Anionic central carbon metabolites detected in female mouse brown adipose tissue after norepinephrine stimulation

Interscapular brown adipose tissue was taken from adult female mice kept at thermoneutrality and given norepinephrine at 33 °C for 30 minutes, a setting meant to capture the tissue at peak thermogenic oxygen consumption. The animals were floxed controls and tamoxifen-induced adipocyte-specific knockouts of PGC-1α, a transcriptional coactivator that drives mitochondrial biogenesis and thermogenic gene programs. Polar extracts were measured with a targeted capillary electrophoresis panel for anionic metabolites of central carbon and energy metabolism.

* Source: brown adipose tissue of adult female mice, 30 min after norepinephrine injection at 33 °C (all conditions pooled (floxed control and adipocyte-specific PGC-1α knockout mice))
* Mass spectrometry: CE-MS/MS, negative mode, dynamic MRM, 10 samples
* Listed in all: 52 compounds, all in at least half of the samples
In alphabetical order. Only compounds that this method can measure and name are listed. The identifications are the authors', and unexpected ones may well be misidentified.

2,3-Bisphosphoglyceric acid; 2-Hydroxyglutaric acid; 2-Oxoisovaleric acid: detected in 9 of 10; 2-Phosphoglyceric acid; 3-Phosphoglyceric acid; 6-Phosphogluconic acid; Acetyl-CoA; Adenylosuccinic acid; ADP; ADP-ribose; AMP; ATP; cAMP; cis-Aconitic acid; Citric acid; CoA; Dihydroxyacetone phosphate; Erythrose 4-phosphate; Fructose 1,6-bisphosphate; Fructose 1-phosphate: detected in 5 of 10; Fructose 6-phosphate; Fumaric acid; Galactose 1-phosphate; GDP; Glucose 1-phosphate; Glucose 6-phosphate; Glyceraldehyde 3-phosphate.
Glycerol 3-phosphate; Glycolic acid: detected in 9 of 10; GMP; GTP; HMG-CoA: detected in 6 of 10; IMP; Lactic acid; Malic acid; N-Acetylglutamic acid; N-Carbamoylaspartic acid; NADH; NADP+; NADPH; Phosphocreatine; PRPP; Pyruvic acid; Ribose 1-phosphate; Ribose 5-phosphate; Ribulose 5-phosphate; Succinic acid; UDP-glucose; Uric acid; Xanthine; XMP; Xylulose 5-phosphate: detected in 5 of 10.

The detected set spans glycolysis (hexose phosphates through pyruvate and lactate), the pentose phosphate pathway, TCA cycle intermediates, adenine and guanine nucleotides, NADH and NADPH, and CoA thioesters such as acetyl-CoA and HMG-CoA. Because control and PGC-1α knockout animals are pooled here, the list describes what is measurable in female brown fat rather than one genotype.